## I79_020552 (Gag polyprotein) in Cricetulus griseus

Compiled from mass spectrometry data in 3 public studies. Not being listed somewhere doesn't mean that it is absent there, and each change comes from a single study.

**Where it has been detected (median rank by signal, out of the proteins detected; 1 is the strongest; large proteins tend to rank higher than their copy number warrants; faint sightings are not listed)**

- CHO-K1 cells: #2300 of 5500 (1 study)
- CHO-K1GS cells: #2600 of 4700 (1 study)

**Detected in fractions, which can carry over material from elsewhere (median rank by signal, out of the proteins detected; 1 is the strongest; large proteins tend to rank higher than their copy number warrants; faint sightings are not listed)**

- CHO cells, subcellular fractions pooled: #940 of 4600 (1 study)